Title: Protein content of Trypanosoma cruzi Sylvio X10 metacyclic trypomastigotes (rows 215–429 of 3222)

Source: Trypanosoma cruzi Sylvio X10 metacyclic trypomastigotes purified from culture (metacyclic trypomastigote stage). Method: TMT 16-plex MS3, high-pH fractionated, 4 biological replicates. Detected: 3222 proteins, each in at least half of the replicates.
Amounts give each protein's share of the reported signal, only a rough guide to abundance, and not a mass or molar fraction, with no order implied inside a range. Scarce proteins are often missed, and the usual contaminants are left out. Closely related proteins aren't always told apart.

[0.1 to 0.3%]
Putative retrotransposon hot spot (RHS) protein (C4B63_1g1402) [A0A2V2W4M4]
3-hydroxyisobutyryl-CoA hydrolase (C4B63_20g213) [A0A2V2VHV7]
Cilia- and flagella-associated protein 45 (C4B63_21g38) [A0A2V2VIX7]
dihydrolipoyllysine-residue succinyltransferase (ECC02_004822) [A0A7J6Y7H5]
Proteasome regulatory non-ATPase subunit 2, putative (Tc00.1047053510901.150) [Q4DXC0]
alanine transaminase (TCDM_05026) [V5BJS7]
Glycerate kinase (TCDM_06036) [V5AXK4]
T-complex protein 1 subunit delta (TCDM_09015) [V5AR01]

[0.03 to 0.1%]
82-kDa surface antigen (A0A0A7DWG6)
Carboxypeptidase (A0A1B1R0Z5)
Putative 60S ribosomal protein L9 (C3747_104g112) [A0A2V2ULX3]
Putative mitochondrial RNA binding protein (C3747_10g436) [A0A2V2VX16]
Putative receptor for activated C kinase 1 (C3747_10g6) [A0A2V2XEA6]
Uncharacterized protein (C3747_120g56) [A0A2V2WE84]
Putative flagellar protofilament ribbon protein (C3747_125g7) [A0A2V2WGA7]
Putative cytochrome c oxidase VIII (COX VIII) (C3747_141g14) [A0A2V2V4Y0]
Eukaryotic translation initiation factor 2 subunit alpha (C3747_14g65) [A0A2V2XBN1]
Vacuolar import/degradation Vid27 C-terminal domain-containing protein (C3747_15g225) [A0A2V2XH42]
Putative elongation factor 1-gamma (EF-1-gamma) (C3747_16g195) [A0A2V2XGJ9]
Uncharacterized protein (C3747_17g589) [A0A2V2XFV0]
Putative mitochondrial phosphate transporter (C3747_1g240) [A0A2V2XMQ3]
Radial spoke head protein 9 homolog (C3747_1g471) [A0A2V2XP82]
Putative proteasome regulatory ATPase subunit 1 (C3747_22g330) [A0A2V2WK86]
Eukaryotic translation initiation factor 3 subunit b (C3747_23g325) [A0A2V2X6D3]
Putative cytochrome c oxidase subunit VI (C3747_243g33) [A0A2V2VAY8]
Putative retrotransposon hot spot protein (RHS) (C3747_273g32) [A0A2V2VF10]
Putative proteasome alpha 7 subunit (C3747_276g17) [A0A2V2VDX7]
Uncharacterized protein (C3747_32g246c) [A0A2V2X387]
Nuclear migration protein nudC (C3747_35g154) [A0A2V2X3M0]
Putative aldehyde dehydrogenase (C3747_40g144) [A0A2V2WZL1]
Putative co-chaperone GrpE (C3747_41g203) [A0A2V2X0W6]
Putative ATP-dependent Clp protease subunit, heat shock protein 104 (HSP104) (C3747_435g4) [A0A2V2UWQ7]
Putative 3-oxo-5-alpha-steroid 4-dehydrogenase (C3747_45g239) [A0A2V2WZH3]
Putative ADP-ribosylation factor-like protein 3 (C3747_47g39) [A0A2V2WWQ4]
Uncharacterized protein (C3747_49g156) [A0A2V2WVT0]
non-specific serine/threonine protein kinase (C3747_49g168) [A0A2V2UQC7]
Uncharacterized protein (C3747_55g118) [A0A2V2WTN5]
Coiled-coil domain-containing protein 40 (C3747_60g154) [A0A2V2WRZ6]
Superoxide dismutase (C3747_68g74) [A0A2V2WPQ7]
RNA helicase (C3747_9g357) [A0A2V2XGH0]
Putative eukaryotic peptide chain release factor subunit 1 (C3747_9g407) [A0A2V2XL74]
Methyltransferase (C4B63_101g10) [A0A2V2USR8]
Putative heat shock protein 90 (C4B63_10g439) [A0A2V2VSA5]
non-specific serine/threonine protein kinase (C4B63_111g39) [A0A2V2URP5]
Glycerol-3-phosphate dehydrogenase (C4B63_112g36) [A0A2V2VB23]
Histone H2B (C4B63_112g84c) [A0A2V2VBT4]
Metallocarboxypeptidase 1 (C4B63_11g45) [A0A2V2VQH4]
Putative rac serine-threonine kinase (C4B63_11g488) [A0A2V2VQF7]
Putative mitochondrial RNA binding complex 1 subunit (C4B63_11g93) [A0A2V2VWK8]
Putative inositol polyphosphate 1-phosphatase (C4B63_127g56) [A0A2V2UPK9]
Malate dehydrogenase (C4B63_133g46) [A0A2V2USG0]
Peptidyl-prolyl cis-trans isomerase (C4B63_13g34) [A0A2V2VRC9]
BSD domain-containing protein (C4B63_144g28) [A0A2V2UU50]
Uncharacterized protein (C4B63_149g23) [A0A2V2URA2]
C2 domain-containing protein (C4B63_14g167) [A0A2V2VNB3]
Uncharacterized protein (C4B63_14g184) [A0A2V2VNU3]
T-complex protein 1 subunit gamma (C4B63_16g108) [A0A2V2VPF7]
Dynein intermediate chain 1, axonemal (C4B63_17g96) [A0A2V2VKM2]
Putative 60S acidic ribosomal protein P2 beta (H6.4) (C4B63_18g838c) [A0A2V2UG83]
Metallo-peptidase, Clan MF, Family M17 (C4B63_193g9) [A0A2V2ULJ7]
Putative retrotransposon hot spot (RHS) protein (C4B63_198g23) [A0A2V2UNZ6]
Electron transfer flavoprotein subunit beta (C4B63_19g141) [A0A2V2VJ61]
Putative calpain-like cysteine peptidase (C4B63_19g220) [A0A2V2VLH1]
Clathrin light chain (C4B63_207g1) [A0A2V2UQX4]
Glucosamine-6-phosphate isomerase (C4B63_20g170) [A0A2V2VHR5]
Putative Flagellar attachment zone protein 1 (C4B63_20g302) [A0A2V2VHR4]
EF-hand domain-containing protein (C4B63_212g24) [A0A2V2UK68]
Coatomer subunit beta (C4B63_22g173) [A0A2V2VIM7]
Putative trans-sialidase, Group I (C4B63_232g21) [A0A2V2UMP8]
Uncharacterized protein (C4B63_24g1533c) [A0A2V2VEU7]
Putative methyltransferase domain containing protein (C4B63_24g215) [A0A2V2VI73]
Putative nitrilase (C4B63_24g263) [A0A2V2VH32]
Putative retrotransposon hot spot (RHS) protein (C4B63_24g365) [A0A2V2VEA7]
Thioredoxin domain-containing protein (C4B63_25g294) [A0A2V2VG76]
Tyrosine-protein phosphatase domain-containing protein (C4B63_282g14) [A0A2V2UII5]
Triosephosphate isomerase (C4B63_28g114) [A0A2V2VCE4]
Dynein intermediate chain 1, axonemal (C4B63_28g54) [A0A2V2VBT8]
Uncharacterized protein (C4B63_2g1634c) [A0A2V2W249]
Flagellum attachment zone protein 4 (C4B63_2g211) [A0A2V2W1Q6]
Co-chaperone protein P23 (C4B63_2g235) [A0A2V2W1T5]
peptidylprolyl isomerase (C4B63_2g294) [Q6V7K6]
60S acidic ribosomal protein P0 (C4B63_2g517) [A0A2V2W3Y9]
phenylalanine--tRNA ligase (C4B63_2g566) [A0A2V2W2A7]
Uncharacterized protein (C4B63_2g700) [A0A2V2W1J9]
Putative ubiquitin-activating enzyme E1 (C4B63_2g786) [A0A2V2W1P3]
Saccharopine dehydrogenase NADP binding domain-containing protein (C4B63_30g133) [A0A2V2VBC1]
deoxyribose-phosphate aldolase (C4B63_30g261) [A0A2V2VAR8]
Putative proteasome regulatory non-ATPase subunit 6 (C4B63_34g309) [A0A2V2VBM9]
DUF1935 domain-containing protein (C4B63_351g27c) [A0A2V2UJG1]
6-phosphogluconolactonase (C4B63_35g191) [A0A2V2V950]
Proline dehydrogenase (C4B63_37g368) [A0A2V2V8B0]
Putative trans-sialidase, Group II (C4B63_38g189) [A0A2V2V7Q7]
Putative choline/carnitine O-acyltransferase (C4B63_38g295) [A0A2V2V9W1]
Plasma membrane ATPase (C4B63_38g53) [A0A2V2V7T1]
Putative 14-3-3 protein 1 (C4B63_39g344) [A0A2V2VCY5]
Alkylglycerone-phosphate synthase (C4B63_42g248) [A0A2V2VB87]
DJ-1/PfpI domain-containing protein (C4B63_42g47) [A0A2V2V7U3]
Putative amastin (C4B63_42g60) [A0A2V2V815]
ATP synthase subunit gamma, mitochondrial (C4B63_43g126) [A0A2V2VAZ5]
Microtubule-binding protein MIP-T3 (C4B63_43g154) [A0A2V2V4F5]
Letm1 RBD domain-containing protein (C4B63_43g160) [A0A2V2V793]
Paraflagellar rod component (C4B63_45g228) [A0A2V2V9U0]
T-complex protein 1 subunit zeta (C4B63_46g11) [A0A2V2V341]
Putative intraflagellar transport protein 81 (C4B63_47g42) [A0A2V2V3C9]
Uncharacterized protein (C4B63_4g320) [A0A2V2VZ73]
Putative arginase (C4B63_4g462) [A0A2V2VYP1]
ADP/ATP translocase (C4B63_4g64) [A0A2V2VZD5]
Flagellar radial spoke protein 4/6 (C4B63_51g174) [A0A2V2V1V4]
DNA/RNA-binding protein Alba-like domain-containing protein (C4B63_51g842c) [A0A2V2V7N5]
Serine hydroxymethyltransferase (C4B63_52g157) [A0A2V2V108]
Flagellar Member 3 (C4B63_55g179) [A0A2V2V0H2]
Glutathione gamma-glutamylcysteinyltransferase (C4B63_57g113) [A0A2V2V015]
dihydrolipoyllysine-residue acetyltransferase (C4B63_57g75) [A0A2V2V2H0]
Putative dihydrolipoamide acetyltransferase (C4B63_58g142) [A0A2V2UZU4]
Uncharacterized protein (C4B63_59g114) [A0A2V2UZE9]
Putative retrotransposon hot spot (RHS) protein (C4B63_63g145) [A0A2V2V0S1]
CCT-theta (C4B63_63g16) [A0A2V2V0R0]
Rab-GAP TBC domain-containing protein (C4B63_63g91) [A0A2V2UYH4]
Putative retrotransposon hot spot protein (RHS,) (C4B63_65g17) [A0A2V2V0B7]
Putative UMP-CMP kinase, mitochondrial (C4B63_69g57) [A0A2V2UWI9]
CCR4-NOT transcription complex subunit 1 (C4B63_79g36) [A0A2V2UZC9]
Uncharacterized protein (C4B63_7g145) [A0A2V2VYL5]
RuvB-like helicase (C4B63_7g316) [A0A2V2VXF0]
Putative paraflagellar rod component (C4B63_84g160c) [A0A2V2UUL0]
Putative 10 kDa heat shock protein (C4B63_8g2656c) [A0A2V2VTF0]
Nucleoside-diphosphate kinase (C4B63_95g12) [A0A2V2UTA5]
Putative mitochondrial processing peptidase alpha subunit (C4B63_95g34) [A0A2V2UTC5]
P22 protein (ECC02_000227) [A0A7J6YK94]
Uncharacterized protein (ECC02_002953) [A0A7J6YD77]
GMP reductase (GMPR) [V5BAV1]
Protein phosphatase 1, regulatory subunit, putative (MOQ_000868) [K2PD08]
malate dehydrogenase (O61084)
ATP-dependent 6-phosphofructokinase (pfk) [V5DTU9]
Proteasome subunit alpha type (pr29A) [Q3ZMB6]
Surface protein-1 (Q94798)
p28 protein (Q9XY64)
Uncharacterized protein (Tc00.1047053506327.50) [Q4DBG6]
Electron transfer flavoprotein-ubiquinone oxidoreductase (Tc00.1047053506401.220) [Q4E3S1]
Peptidase T, putative (Tc00.1047053506513.110) [Q4DPI6]
Heat shock protein HslVU, ATPase subunit HslU, putative (Tc00.1047053506739.50) [Q4DEP1]
Protein phosphatase, putative (Tc00.1047053506925.150) [Q4E4N2]
Intraflagellar transport protein B2 (Tc00.1047053508409.40) [Q4DWU0]
60S ribosomal protein L23, putative (Tc00.1047053508461.480) [Q4E4R1]
GTP-binding nuclear protein (Tc00.1047053509455.80) [Q4DIB9]
26S protease regulatory subunit, putative (Tc00.1047053510265.20) [Q4DHH6]
Serine/threonine-protein phosphatase 2A activator (Tc00.1047053511395.30) [Q4D9Q4]
Probable eukaryotic initiation factor 4A (Tc00.1047053511585.190) [Q4E162]
Trichohyalin, putative (Tc00.1047053511805.20) [Q4CQV5]
Succinate dehydrogenase [ubiquinone] flavoprotein subunit, mitochondrial (Tc00.1047053511909.40) [Q4D4X1]
Putative proteasome regulatory ATPase subunit 3 (Tcc1l8.3) [Q8T2Y8]
Uncharacterized protein (TCDM_00002) [V5BXN2]
Aminopeptidase (TCDM_00251) [V5BSI2]
Phosphatidylinositol-4-phosphate 5-kinase (TCDM_00325) [V5DTY1]
Nuclear segregation protein (TCDM_00418) [V5BS50]
Probable eukaryotic initiation factor 4A (TCDM_00483) [V5BS80]
Aminopeptidase (TCDM_00505) [V5BS99]
Proteasome alpha 7 subunit (TCDM_00598) [V5BW71]
RRM domain-containing protein (TCDM_00644) [V5BRQ1]
Malic enzyme (TCDM_00812) [V5BAP6]
ARM-like helical domain-containing protein (TCDM_01035) [V5BAD3]
Dynein heavy chain (TCDM_01139) [V5BV18]
Nucleoporin (TCDM_01574) [V5BYJ7]
Succinyl-CoA:3-ketoacid-coenzyme A transferase (TCDM_01578) [V5DQB8]
Polyadenylate-binding protein (TCDM_01672) [V5BYR2]
glutamate--tRNA ligase (TCDM_02101) [V5BSE6]
Homoserine kinase (TCDM_02119) [V5BMT3]
Kinesin-like protein (TCDM_02185) [V5B6Q5]
UTP--glucose-1-phosphate uridylyltransferase (TCDM_02411) [V5B6M0]
Coatomer subunit alpha (TCDM_02435) [V5DMR8]
Pyrroline-5-carboxylate reductase (TCDM_02525) [V5BVR2]
NADH-cytochrome b5 reductase (TCDM_02568) [V5BVT5]
RuvB-like helicase (TCDM_02750) [V5B579]
26S proteasome regulatory non-ATPase subunit (TCDM_02960) [V5DLC9]
Importin 1 (TCDM_03362) [V5BTG7]
isoleucine--tRNA ligase (TCDM_03509) [V5BJ49]
Cilia-and flagella-associated protein 96 (TCDM_03750) [V5BSF6]
Pyruvate dehydrogenase E1 component subunit beta (TCDM_03948) [V5DIT8]
Spliced leader RNA PSE-promoter transcription factor (TCDM_03997) [V5DIX7]
DUF1479 domain protein (TCDM_04049) [V5BM81]
Protein dpy-30 (TCDM_04149) [V5BHK4]
adenylate kinase (TCDM_04158) [V5BH98]
Proteasome subunit alpha type (TCDM_04248) [V5B1X4]
Uncharacterized protein (TCDM_04378) [V5BR17]
arginine--tRNA ligase (TCDM_04526) [V5BQK5]
CCT-beta (TCDM_04540) [V5BL37]
Dynein heavy chain (TCDM_04579) [V5BQC6]
Carbonic anhydrase-like protein (TCDM_04595) [V5BKV6]
Aminotransferase class IV (TCDM_04704) [V5B0F3]
Short chain 3-hydroxyacyl-CoA dehydrogenase (TCDM_04758) [V5BPS0]
H(+)-exporting diphosphatase (TCDM_04844) [V5BFF6]
Adenylate kinase (TCDM_05477) [V5BN85]
Uncharacterized protein (TCDM_05509) [V5BE61]
VWFA domain-containing protein (TCDM_05909) [V5AXR7]
Uncharacterized protein (TCDM_05968) [V5AXN2]
Eukaryotic translation initiation factor 3 subunit 8 (TCDM_05994) [V5DDW8]
Calcium-transporting ATPase (TCDM_06126) [V5BLM1]
Fatty acyl CoA synthetase 2 (TCDM_06209) [V5AX22]
Rab GDP dissociation inhibitor (TCDM_06527) [V5BGJ6]
Uncharacterized protein (TCDM_06747) [V5BBE5]
Coatomer subunit beta' (TCDM_07381) [V5AUU0]
Stress-induced protein sti1 (TCDM_07494) [V5AUF3]
EF-hand domain-containing family member C2 (TCDM_07645) [V5DA42]
Eukaryotic translation initiation factor 3 subunit a (TCDM_08229) [V5D8P7]
Prolyl endopeptidase (TCDM_08245) [V5B860]
Alanine--tRNA ligase (TCDM_08637) [V5BBY0]
Trichohyalin-plectin-homology domain-containing protein (TCDM_08680) [V5BBN8]
propanoyl-CoA C-acyltransferase (TCDM_08701) [V5ARP0]
Ubiquitin-like 1-activating enzyme E1A (TCDM_08968) [V5BB41]
Uncharacterized protein (TCDM_09151) [V5AQS8]
Microtubule-associated protein (TCDM_09288) [V5AQD0]
Trichohyalin-plectin-homology domain-containing protein (TCDM_09813) [V5B8Z3]
Chaperone DNAJ protein (TCDM_11062) [V5B5S8]
Transmembrane protein (TCDM_14196) [V5B239]
Adenosine 5'-monophosphoramidase (TCDM_14291) [V5BMC8]
Translationally controlled tumor protein (TCTP) (TCDM_14344) [V5DBM6]